FAM210B (Protein FAM210B, mitochondrial) in Homo sapiens [Q96KR6]

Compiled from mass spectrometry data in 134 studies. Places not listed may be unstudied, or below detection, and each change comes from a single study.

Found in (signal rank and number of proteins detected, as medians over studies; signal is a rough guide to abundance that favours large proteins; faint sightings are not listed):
• SK-MEL-2 cells  rank 1300 of 8000 (1 study)
• OMM2.3 cells  rank 1100 of 3300 (1 study)
• N/TERT-1 keratinocytes  rank 2200 of 6900 (1 study)
• IMR-90 cells  rank 2300 of 7500 (1 study)
• UPMD2 cells  rank 1500 of 3200 (1 study)
• astrocytes (Homo sapiens with Human immunodeficiency virus 1 with Severe acute respiratory syndrome coronavirus 2)  rank 2000 of 5600 (1 study)
• astrocytes  rank 2100 of 5600 (1 study)
• myocardium  rank 2200 of 6000 (1 study)
• imBMEP-A cells  rank 1700 of 3500 (1 study)
• astrocytes (Homo sapiens with Severe acute respiratory syndrome coronavirus 2)  rank 2200 of 5600 (1 study)
• MNT-1 cells  rank 2300 of 5800 (2 studies, 2200 to 2400)
• mesenchymal stem cells  rank 1700 of 2700 (1 study)
• UPMM2 cells  rank 1800 of 3000 (1 study)
• medulloblastoma  rank 2800 of 7200 (1 study)
• HepG2 cells  rank 3000 of 8200 (9 studies, middle half 1900 to 4300)
• skeletal muscle  rank 2300 of 4400 (2 studies, 2100 to 2600)
• skin tumor  rank 2900 of 6500 (1 study)
• dermal fibroblasts  rank 3100 of 7500 (2 studies, 1700 to 4500)
• left ventricle  rank 3100 of 6700 (2 studies, 1900 to 4300)
• dentate gyrus  rank 2700 of 4900 (1 study)
• hepatocytes  rank 2600 of 4300 (2 studies, 2300 to 2800)
• UPMM3 cells  rank 2200 of 3200 (1 study)
• adrenal gland  rank 3300 of 6900 (2 studies, 3200 to 3400)
• jejunal enterocytes  rank 3100 of 6200 (1 study)
• temporal cortex  rank 2900 of 5300 (1 study)
• telencephalic organoids  rank 3200 of 5900 (1 study)
• pancreatic islets  rank 2800 of 4700 (1 study)
• 451Lu cells  rank 2600 of 4000 (1 study)
• cardiac endothelial cells  rank 3800 of 8400 (1 study)
• differentiated neural progenitor cells  rank 3200 of 5900 (1 study)
• VCaP cells  rank 3300 of 6300 (2 studies, 2700 to 3900)
• iPSC-derived neurons  rank 3700 of 7600 (2 studies, 2800 to 4500)
• CuFi-5 cells  rank 2500 of 3700 (1 study)
• WM239A cells  rank 3600 of 7200 (1 study)
• skin organoid epidermis  rank 3600 of 7100 (1 study)
• iPSC-derived endothelial cells  rank 3600 of 6700 (1 study)
• liver  rank 3100 of 4900 (5 studies, 1500 to 4900)
• heart  rank 2900 of 4200 (1 study)
• LNCaP cells  rank 3700 of 6600 (3 studies, 1800 to 4600)
• SW480 cells  rank 4200 of 8500 (1 study)
• SW620 cells  rank 3900 of 7200 (1 study)
• pericytes  rank 3700 of 6500 (1 study)
• HEK293T cells  rank 4400 of 9000 (2 studies, 2200 to 6700)
• K562 cells  rank 4100 of 7200 (4 studies, 2700 to 4800)
• SK-MEL-28 cells  rank 4000 of 7000 (2 studies, 1500 to 6600)
• HUVEC  rank 4500 of 8500 (3 studies, 1400 to 5700)
• LNCaP AI cells  rank 4100 of 6700 (1 study)
• mesangial cells  rank 4200 of 6800 (1 study)
• blood outgrowth endothelial cells  rank 4600 of 8300 (1 study)
• HEK293 cells  rank 4200 of 6600 (2 studies, 3900 to 4500)
• T47D cells  rank 4300 of 6900 (1 study)
• SH-SY5Y cells  rank 5100 of 9400 (3 studies, 4400 to 5500)
• kidney endothelial cells  rank 4800 of 8500 (1 study)
• pericytes (Homo sapiens with Human immunodeficiency virus 1 with Severe acute respiratory syndrome coronavirus 2)  rank 4300 of 6500 (1 study)
• RKO cells  rank 4500 of 7300 (1 study)
• lung endothelial cells  rank 4900 of 8500 (1 study)
• iPSC-derived cardiomyocytes  rank 5000 of 8800 (2 studies, 4100 to 5900)
• proximal tubular epithelial cells  rank 4300 of 6400 (1 study)
• AGS cells  rank 4400 of 6500 (2 studies, 3600 to 5200)
• endothelial colony forming cells  rank 5000 of 8300 (1 study)
• iPSC-derived neural cells  rank 5000 of 8300 (1 study)
• HMC3 cells  rank 5000 of 8200 (1 study)
• pericytes (Homo sapiens with Severe acute respiratory syndrome coronavirus 2)  rank 4400 of 6500 (1 study)
• K029A cells  rank 4500 of 6600 (1 study)
• U2OS cells  rank 5200 of 8700 (1 study)
• PSN1 cells  rank 5300 of 8900 (1 study)
• colorectal tumor  rank 5800 of 10000 (1 study)
• placenta barrier model  rank 5000 of 7200 (1 study)
• liver endothelial cells  rank 5500 of 8400 (1 study)
• mobilized peripheral blood CD34+ cells  rank 5600 of 8300 (1 study)
• LS180 cells  rank 6600 of 11000 (1 study)
• MDA-MB-231 cells  rank 6200 of 9400 (1 study)
• HT-1080 cells  rank 6100 of 8900 (1 study)
• Merkel cell carcinoma xenograft tumor (Homo sapiens with Mus musculus)  rank 7000 of 11000 (1 study)

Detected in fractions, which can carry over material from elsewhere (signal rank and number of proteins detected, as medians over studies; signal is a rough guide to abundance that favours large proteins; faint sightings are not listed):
• HEK293T cells, mitochondria  rank 740 of 2900 (1 study)
• IMR-90 cells, insoluble fraction  rank 1500 of 7300 (1 study)
• IMR-90 cells, soluble fraction  rank 1900 of 7100 (1 study)

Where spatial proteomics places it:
• mitochondrion  NCI-H1568 cells, NCI-H2009 cells, Flp-In 293 cells, MRC-5 cells, fibroblasts, HEK293 cells
• mitochondrial membrane  HCC827 cells, NCI-H322 cells

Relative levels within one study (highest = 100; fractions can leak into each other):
• skin cancer cell lines 100, thyroid cancer cells 80, prostate cancer cell lines 59, stomach cancer cell lines 54, down to kidney cancer cell lines 18
• SK-BR-3 cells 100, HCC1569 cells 39, HCC1954 cells 35, LCC2 cells 34, down to HCC70 cells 20
• HCC1419 cells 100, MDA-MB-157 cells 43, T47D cells 36, SUM149PT cells 29, down to CAL-51 cells 17
• SK-MEL-1 cells 100, G-361 cells 81, SH-4 cells 80, SK-MEL-3 cells 76, down to RPMI-7951 cells 23
• KARPAS-45 cells 100, RPMI-8402 cells 85, HAL-01 cells 84, TMD5 cells 81, down to TANOUE cells 8
• HUVEC 100, iPSC-derived endothelial cells 20, induced pluripotent stem cells 4
• SK-MEL-2 cells 100, K562 cells 4, SK-MEL-147 cells 3, NCI-H2030 cells 3, down to MCF7 cells 1
• fractions of MDA-MB-231 cells: motile vesicles 100, blebbisomes 76, large extracellular vesicles 16

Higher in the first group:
• human 1BR3-hTERT immortalized fibroblasts | 6 Gy irradiation (48 h) vs untreated, in PBRM1 knockout cells | 1.7x (n=2)
• cultured human cells (FamC set) | Torin vs DMSO | 1.4x (n=4)
• adipocytes differentiated in culture from stromal vascular fraction cells of human subcutaneous adipose tissue | rosiglitazone vs solvent control | 2.2x (n=7)
• human DLD-1 colorectal cancer cells | WEHI-092 (10 µM, 6 h) vs DMSO | 1.8x (n=5)
• human DLD-1 colorectal adenocarcinoma cells | WEHI-092 (6 h) vs DMSO | 1.8x (n=5)
• mitochondria isolated from human HEK293 cells | GTPBP8 knockout vs wild type | 2.7x (n=3)
• human HEK293T cells | chronic heat stress 39 °C for 4 days vs 37 °C, wild type | 1.6x (n=3)
• human HEK293T cells | cPDS vs untreated | 1.8x (n=5)
• NP-40-insoluble fraction of human IMR90 lung fibroblasts | replicative senescent vs proliferative | 2.1x (n=4)
• NP-40-insoluble fraction of human IMR90 lung fibroblasts | replicative senescent vs proliferative, both ATP-supplemented | 1.6x (n=4)
• NP-40-soluble fraction of human IMR90 lung fibroblasts | replicative senescent vs proliferative, both ATP-supplemented | 1.6x (n=4)
• proliferative early-passage human IMR90 lung fibroblasts | Inflachromene (5 days) vs untreated | 3.2x (n=3)
• proliferative early-passage human IMR90 lung fibroblasts | hydrogen peroxide (2 h, lysed 24 h later) vs untreated | 1.9x (n=3)
• human IMR90 lung fibroblasts | replicative senescent vs proliferative cells | 2.1x (n=4)
• human IMR90 lung fibroblasts | replicative senescence vs proliferative cells | 1.9x (n=4)
• induced hepatocytes differentiated from human iPSCs in culture vs human induced pluripotent stem cells | induced hepatocytes vs iPSCs, both control | 1.6x (n=5)
• human iPSC-derived endothelial cells vs human induced pluripotent stem cells | iPSC-derived endothelial cells (day 21) vs undifferentiated iPSCs | 4.4x (n=3)
• human induced pluripotent stem cells differentiated into keratinocytes in culture | day 17 of differentiation vs day 0 | 3.7x (n=5)
• human KOLF2.1J iPSCs differentiated into neurons in culture | day 3 of neuronal differentiation vs undifferentiated iPSCs | 7.9x (n=5)
• human KOLF2.1J iPSCs differentiated into neurons in culture | day 7 of neuronal differentiation vs undifferentiated iPSCs | 16x (n=5)
• human KOLF2.1J iPSCs differentiated into neurons in culture | day 10 of neuronal differentiation vs undifferentiated iPSCs | 12x (n=5)
• human KOLF2.1J iPSCs differentiated into neurons in culture | day 14 of neuronal differentiation vs undifferentiated iPSCs | 13x (n=5); this study has 2 more such comparisons
• human Ff-I01 iPSCs differentiated into hepatocyte-like cells in 2D culture | day 7 of differentiation vs day 0 iPSCs | 2.5x (n=3)
• human Ff-I01 iPSCs differentiated into hepatocyte-like cells in 2D culture | day 9 of differentiation vs day 0 iPSCs | 2.7x (n=3)
• human Ff-I01 iPSCs differentiated into hepatocyte-like cells in 2D culture | day 11 of differentiation vs day 0 iPSCs | 2.6x (n=3)
• human Ff-I01 iPSCs differentiated into hepatocyte-like cells in 2D culture | day 13 of differentiation vs day 0 iPSCs | 3.2x (n=3)
• human Ff-I01 iPSCs differentiated into hepatocyte-like cells in 2D culture | day 21 of differentiation vs day 0 iPSCs | 2.7x (n=3)
• human K562 cells with SNORD127 gene inactivated | PMA vs untreated, in SNORD127-inactivated cells | 3.5x (n=3)
• human K562 cells with SNORD98 gene inactivated | PMA vs untreated, in SNORD98-inactivated cells | 2.1x (n=4)
• human K562 cells with SNORD91A gene inactivated | PMA vs untreated, in SNORD91A-inactivated cells | 3x (n=4)
• human K562 leukemia cells | CDS2 knockout vs control sgRNA | 1.5x (n=4)
• human K562 chronic myeloid leukemia cells and their imatinib-resistant derivative ImR | imatinib-resistant ImR vs parental K562, both drug-free | 3.2x (n=4)
• immortalized human KM155C25 skeletal muscle satellite cells | differentiation day 1 (24 h) vs proliferating myoblasts (day -1) | 1.3x (n=3)
• immortalized human KM155C25 skeletal muscle satellite cells | differentiation day 2 (48 h) vs proliferating myoblasts (day -1) | 1.6x (n=3)
• immortalized human KM155C25 skeletal muscle satellite cells | differentiation day 3 (72 h) vs proliferating myoblasts (day -1) | 1.7x (n=3)
• immortalized human KM155C25 skeletal muscle satellite cells | differentiation day 4 (96 h) vs proliferating myoblasts (day -1) | 1.9x (n=3)
• human LNCaP prostate cancer cells vs human RWPE-1 benign prostate epithelial cells | LNCaP prostate cancer cells vs benign RWPE-1 cells, both in MEM | 5.5x (n=3)
• human MCF7 breast cancer cells | tamoxifen-resistant (TAMR) vs parental, both serum-starved and unstimulated | 2.5x (n=3)
• human MCF7 breast cancer cells | tamoxifen-resistant (TAMR) cells with 4-hydroxytamoxifen vs parental cells in normal medium | 4.9x (n=3)
• human MCF7 breast cancer cells | long-term estrogen deprivation vs parental regular medium | 1.7x (n=3)
• human NB1 neuroblastoma cells | ALKAL2 with lorlatinib vs ALKAL2 alone, 24 h | 1.6x (n=2)
• human PANC-1 pancreatic cancer cells | RMC-7977 (168 h) vs DMSO | 1.9x (n=3)
• human PC3 prostate cancer cells vs human RWPE-1 benign prostate epithelial cells | PC3 prostate cancer cells vs benign RWPE-1 cells, both in MEM | 2.4x (n=3)
• human ReNcell neural stem cells differentiated into neurons | day 18 vs day 0 of neuronal induction, 2D culture | 1.5x (n=2)
• human SK-MEL-2 melanoma cells | CDS2 knockout vs control sgRNA | 1.7x (n=4)
• human pluripotent stem cells differentiating into cerebral organoids | 4 days vs 0 min of differentiation | 2.2x (n=4)
• human pluripotent stem cells differentiating into cerebral organoids | 8 days vs 0 min of differentiation | 3.6x (n=4)
• human U251 glioblastoma cells under continuous temozolomide treatment | temozolomide for 10 days vs untreated | 6.1x (n=5)
• human UM-Chor1 chordoma cells expressing Cas9 | TBXT-inhibiting DARPin D4 vs control DARPin E3_5, both with non-targeting sgRNA | 2.1x (n=3)
• human UM-Chor1 chordoma cells expressing Cas9 | TBXT-inhibiting DARPin D4 vs control DARPin E3_5, both with IGFBP3 knockout | 1.7x (n=3)
• human WaGa Merkel cell carcinoma cells | TA shRNA knockdown vs no knockdown, both with doxycycline for 9 days | 2.4x (n=3)

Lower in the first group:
• engineered cardiac microtissues from human embryonic stem cell-derived cardiomyocytes and fibroblasts | hESC-macrophage engraftment vs no macrophages, day 3 | 1.8x (n=7)
• engineered cardiac microtissues from human embryonic stem cell-derived cardiomyocytes and fibroblasts | hESC-macrophage engraftment vs no macrophages, day 14 | 2.3x (n=9)
• cultured human cells | FBL knockdown vs scrambled control, 96 h | 1.9x (n=3)
• human neural stem cells differentiated in culture for 14 days vs human neural stem cells in culture | 14 days of differentiation (PBS) vs undifferentiated | 2.3x (n=3)
• human HCT116 cells with auxin-inducible degron-tagged UPF1 | auxin-induced UPF1 depletion (24 h) vs DMSO | 1.9x (n=4)
• formalin-fixed paraffin-embedded endomyocardial biopsies from human heart | ATTR amyloidosis vs AL amyloidosis | 1.6x (n=28)
• human HEK293T cells | chronic heat stress 39 °C for 1 day vs 37 °C, wild type | 2x (n=3)
• human HMC3 microglial cells | narciclasine (24 h) vs DMSO | 3.3x (n=3)
• human HMC3 microglial cells | Torin2 (24 h) vs DMSO | 1.9x (n=3)
• human induced pluripotent stem cells 201B7 vs human dermal fibroblasts HDF1388 in culture | iPSC 201B7 vs parental dermal fibroblasts | 7.2x (n=3)
• human K029A melanoma cells | chronic BRAF-inhibitor resistant vs parental, both DMSO-treated | 3.7x (n=3)
• formalin-fixed paraffin-embedded liver tissue from patients with hepatocellular carcinoma | lymphocyte-rich hepatocellular carcinoma vs adjacent normal tissue | 9.4x (n=13)
• human NCI-H2030 lung cancer cells | CDS2 knockout vs control sgRNA | 1.9x (n=4)
• human PC-3 prostate cancer cells | long-term zinc treatment vs untreated | 1.8x (n=3)
• in vitro differentiated human SGBS adipocytes | 10 µM TBBPS vs DMSO (4 days) | 2.8x (n=4)
• in vitro differentiated human SGBS adipocytes | 10 µM TBBPS vs DMSO (8 days) | 2.5x (n=4)
• in vitro differentiated human SGBS adipocytes | 10 µM TCBPS vs DMSO (8 days) | 3x (n=4)
• human SW620 colorectal adenocarcinoma cells vs human SW480 colorectal adenocarcinoma cells | SW620 vs SW480 cells | 1.4x (n=3)

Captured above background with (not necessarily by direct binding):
• anti-FLAG pull-downs from mitochondria of human HEK293T cells | TOMM22-FLAG pull-down vs empty vector pull-down, both after tBu-PhoX crosslinking | 3.3x (n=5)

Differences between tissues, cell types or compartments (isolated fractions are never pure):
• Homo sapiens CD4+ T cells | membrane/organelle fraction vs cytosol, resting cells | 6.6x higher (n=3)
• Homo sapiens | HUVECs vs iPSCs | 21x higher (n=3)
• extracellular vesicles from human MDA-MB-231 breast cancer cells | MoVes vs small EVs | quantified only in MoVes (n=3)